# ubiE (Ubiquinone/menaquinone biosynthesis C-methyltransferase UbiE), Escherichia coli

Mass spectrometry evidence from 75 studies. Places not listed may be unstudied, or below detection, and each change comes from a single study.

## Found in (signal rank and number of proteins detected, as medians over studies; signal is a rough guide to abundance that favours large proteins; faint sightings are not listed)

• cultured cells (Escherichia coli with Escherichia virus T7)	no. 400 of 2700 (1 study)
• cultured cells (Escherichia coli with Escherichia phage hildybeyeler)	no. 560 of 2400 (1 study)
• biofilm	no. 620 of 2100 (2 studies)
• cultured cells	no. 570 of 1700 (65 studies, middle half 450 to 650)
• cultured cells (Escherichia coli with Eggerthella lenta)	no. 500 of 1300 (1 study)
• cultured cells (Escherichia coli with Piromyces finnis)	no. 620 of 1600 (1 study)
• adhered cells	no. 640 of 1000 (1 study)

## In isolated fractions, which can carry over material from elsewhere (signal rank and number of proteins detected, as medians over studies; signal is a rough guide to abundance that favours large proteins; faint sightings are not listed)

• cultured cells, membrane vesicles, gradient fraction 2	no. 140 of 760 (1 study)
• cultured cells, membrane vesicles, gradient fraction 10	no. 180 of 1100 (1 study)
• cultured cells, membrane vesicles, gradient fraction 8	no. 250 of 2000 (1 study)
• cultured cells, membrane vesicles	no. 230 of 1500 (1 study)
• cultured cells, protein aggregates	no. 280 of 2400 (1 study)
• cultured cells, membrane vesicles, gradient fraction 11	no. 260 of 1900 (1 study)
• cultured cells, soluble high molecular weight fraction	no. 260 of 1800 (1 study)
• cultured cells, membrane vesicles, gradient fraction 7	no. 280 of 2000 (1 study)
• cultured cells, membranes	no. 320 of 2000 (1 study)
• cultured cells, membrane vesicles, gradient fraction 3	no. 290 of 1600 (1 study)
• cultured cells, membrane vesicles, gradient fraction 6	no. 330 of 2000 (1 study)
• cultured cells, membrane vesicles, gradient fraction 5	no. 380 of 2000 (1 study)
• cultured cells, membrane vesicles, gradient fraction 4	no. 400 of 2000 (1 study)
• cultured cells, insoluble fraction	no. 440 of 2000 (2 studies, 300 to 580)
• cultured cells, soluble fraction	no. 590 of 2100 (1 study)

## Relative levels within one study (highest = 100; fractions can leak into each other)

• fractions of cultured cells: Tris/Triton X-100-soluble fraction 100, Tris-soluble fraction 10, Tris/SDS-soluble fraction 9

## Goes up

• Escherichia coli K-12 MG1655 cultures; 5x rnpA49 amplification vs rnpA49 parent, both at 30 C: 1.4× (n=2)
• Escherichia coli K-12 MG1655 cultures; 5x rnpA49 amplification vs rnpA49 parent, both at 40 C: 1.4× (n=2)

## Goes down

• Escherichia coli K-12 MG1655 cells; L31 deletion vs wild type: 1.6× (n=3)
• Escherichia coli MG1655 cells grown in LB; dnaKJ deletion vs wild type: 1.6× (n=2)
• Escherichia coli W3110 Δrha cells carrying a rhamnose-inducible expression vector, grown in LB; periplasmic hGH production (Hbp signal peptide) vs empty vector: 1.9× (n=3)
• Escherichia coli W3110 Δrha cells carrying a rhamnose-inducible expression vector, grown in LB; periplasmic hGH production (OmpA signal peptide) vs empty vector: 2× (n=3)
• Escherichia coli K-12 MG1655 cells grown in MOPS glucose minimal medium; fur deletion vs wild type, aerobic growth: 1.6× (n=3)
• Escherichia coli K-12 cultures grown in LB; carbon starvation (4 h in M9 salts without carbon) vs exponential growth in LB: 1.6× (n=2)
• soluble fraction of E. coli delta metC cells grown in minimal medium to stationary phase; Resc4 expression vs natural metC expression: 2.9× (n=3)

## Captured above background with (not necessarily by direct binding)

• probe-labelled proteins enriched from live Escherichia coli K12 ΔpdxJ cells; PL6 probe enrichment vs DMSO: 2.2× (n=3)
• soluble lysate of Escherichia coli on Ni-NTA columns; Resc4 pull-down vs column without bait: 4× (n=2)

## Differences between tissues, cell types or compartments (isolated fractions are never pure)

• Escherichia coli K-12 MG1655 cells grown in LB to early stationary phase; Tris/Triton X-100-soluble fraction vs Tris-soluble fraction: 14× higher (n=3)